**Glycerol kinase (glpK), Bacillus subtilis**

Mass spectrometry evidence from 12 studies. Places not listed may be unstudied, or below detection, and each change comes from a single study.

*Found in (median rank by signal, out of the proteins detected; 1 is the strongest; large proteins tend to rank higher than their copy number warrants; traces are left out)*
• pellicle biofilm  no. 86 of 2500 (1 study)
• cultured cells  no. 130 of 1700 (8 studies, middle half 120 to 160)
• spores  no. 310 of 1500 (2 studies, 200 to 420)
• spores and germinating cells  no. 460 of 1500 (1 study)

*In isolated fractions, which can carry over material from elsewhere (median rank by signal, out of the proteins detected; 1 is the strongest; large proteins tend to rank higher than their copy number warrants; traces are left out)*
• cultured cells, soluble fraction  no. 43 of 1700 (1 study)

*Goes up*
• ymcA deletion vs wild type, before heat shock — Bacillus subtilis cultures grown in LB medium at 37 °C — 1.7× (n=3)
• ymcA deletion vs wild type, late exponential phase — Bacillus subtilis 168 cells grown in LB — 1.5× (n=4)

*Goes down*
• 3% ethanol (60 min) vs untreated — Bacillus subtilis PY79 wild-type cells — 1.7× (n=3)
• 3% ethanol (60 min) vs untreated, in stressosome deletion strain — Bacillus subtilis PY79 cells with clean deletion of rsbRA-rsbS and all other stressosome components — 2× (n=3)
• 3% ethanol (60 min) vs untreated, in rsbRA/rsbS stop-codon strain — Bacillus subtilis PY79 cells with stop codons in rsbRA and rsbS and deletion of other stressosome components — 1.7× (n=3)
• 30 min at 54 °C vs before heat shock, ymcA deletion — Bacillus subtilis cultures grown in LB medium at 37 °C — 2× (n=3)
• 60 min at 54 °C vs before heat shock, ymcA deletion — Bacillus subtilis cultures grown in LB medium at 37 °C — 2× (n=3)
• 32 h vs 8 h of biofilm growth — pellicle biofilm of Bacillus subtilis NCIB 3610 — 1.6× (n=3)